**Homo sapiens ATP6V0A4 V-type proton ATPase 116 kDa subunit a 4**

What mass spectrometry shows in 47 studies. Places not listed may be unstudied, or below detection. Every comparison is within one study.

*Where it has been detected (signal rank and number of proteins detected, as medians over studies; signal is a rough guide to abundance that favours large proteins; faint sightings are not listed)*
- mammary xenograft tumor (Homo sapiens with Mus musculus)	no. 1500 of 8300 (1 study)
- myotubes	no. 1200 of 4800 (1 study)
- occipital cortex	no. 1100 of 3800 (1 study)
- kidney tubulointerstitium	no. 1600 of 6800 (1 study)
- temporal lobe	no. 1300 of 3800 (1 study)
- kidney cortex	no. 1600 of 4600 (2 studies, 1400 to 1700)
- kidney	no. 1600 of 3900 (5 studies, 1100 to 1900)
- kidney tubules	no. 1900 of 5000 (1 study)
- parietal cortex	no. 1600 of 3700 (1 study)
- urine	no. 1500 of 2300 (3 studies, 860 to 1600)
- cerebellum	no. 2000 of 3900 (1 study)
- organotypic epidermis	no. 3000 of 6700 (1 study)
- nasal epithelium ALI culture	no. 2500 of 4300 (1 study)
- nasal epithelium ALI culture (Homo sapiens with Severe acute respiratory syndrome coronavirus 2)	no. 2500 of 4300 (1 study)
- trophectoderm-like cells	no. 3700 of 8600 (1 study)
- SK-MEL-2 cells	no. 3500 of 6600 (1 study)
- OVCAR-8 cells	no. 3600 of 6300 (2 studies, 2600 to 4600)
- MDA-MB-468 cells	no. 4300 of 8800 (2 studies, 3500 to 5100)
- LM2 cells	no. 4100 of 7400 (1 study)
- MCF7 cells	no. 4500 of 8300 (3 studies, 3400 to 5500)
- melanoma cells	no. 4600 of 7400 (1 study)
- skin organoid epidermis	no. 4500 of 7100 (1 study)
- NCI-H1568 cells	no. 5000 of 7200 (1 study)
- iPSC-derived cardiomyocytes	no. 7600 of 11000 (1 study)

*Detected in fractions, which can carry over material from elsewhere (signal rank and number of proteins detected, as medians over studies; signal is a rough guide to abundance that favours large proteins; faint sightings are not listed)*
- urine, extracellular vesicles	no. 260 of 1700 (3 studies, 170 to 360)

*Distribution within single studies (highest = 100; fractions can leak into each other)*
- SK-BR-3 cells 100, LCC2 cells 33, HCC1954 cells 31, HCC1569 cells 21, down to BT-549 cells 14
- HCC1419 cells 100, HCC1143 cells 37, BT-20 cells 23, MCF7 cells 14, down to T47D cells 12
- SUM185PE cells 100, MDA-MB-468 cells 79, MDA-MB-231 cells 67, HCC1937 cells 45, down to BT-549 cells 36
- SK-BR-3 cells membranes 100

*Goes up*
- term vs second trimester gestation, in extracellular vesicles isolated from human amniotic fluid: 2.3x (n=6)
- gefitinib-resistant HCC827/GR vs parental HCC827, in human HCC827 lung adenocarcinoma cells: quantified only in GR resistant (n=3)
- chromophobe renal cell carcinoma tumour vs adjacent healthy kidney tissue, in adjacent non-tumour kidney tissue from patients with chromophobe renal cell carcinoma: 100x (n=10)
- TGF-β1 (10 days) vs untreated, in human MCF10A cells: 2.3x (n=2)
- STARD7 shRNA knockdown vs control shRNA, in human MCF7 breast cancer cells: quantified only in STARD7 knockdown (n=3)
- 2% DMSO vs N2B27 medium without DMSO, in human naive pluripotent stem cells differentiated in 2D culture toward trophectoderm: 1.9x

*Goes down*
- FBL knockdown vs scrambled control, 96 h, in cultured human cells: 1.5x (n=3)
- squamous cell carcinoma vs adenocarcinoma, in early-stage non-small cell lung cancer tumours: 1.6x (n=32)
- long-term estrogen-deprived (LTED) vs parental, both serum-starved and unstimulated, in human MCF7 breast cancer cells: quantified only in parental 0 min (n=3)
- tamoxifen-resistant (TAMR) vs parental, both serum-starved and unstimulated, in human MCF7 breast cancer cells: quantified only in parental 0 min (n=3)
- long-term estrogen deprivation vs parental regular medium, in human MCF7 breast cancer cells: 8.2x (n=3)
- IGF1 supplementation vs none, day 3 of differentiation, in primary human myotubes differentiated in culture from skeletal muscle myoblasts in serum-free medium: 1.8x (n=4)
- IGF1 supplementation vs none, day 5 of differentiation, in primary human myotubes differentiated in culture from skeletal muscle myoblasts in serum-free medium: 2.6x (n=4)
- IGF1 supplementation vs none, day 8 of differentiation, in primary human myotubes differentiated in culture from skeletal muscle myoblasts in serum-free medium: 2.7x (n=4)
- day 10 vs day 1 of differentiation, with IGF1, in primary human myotubes differentiated in culture from skeletal muscle myoblasts in serum-free medium: 4x (n=4)
- recipients 4 weeks after transplantation vs donors before transplantation, in urine of people in living kidney transplantation: 1.7x (n=23)

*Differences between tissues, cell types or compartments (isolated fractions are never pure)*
- late vs early endosomes, infected without amphotericin B, in Homo sapiens A549 cells: 1.7x higher (n=3)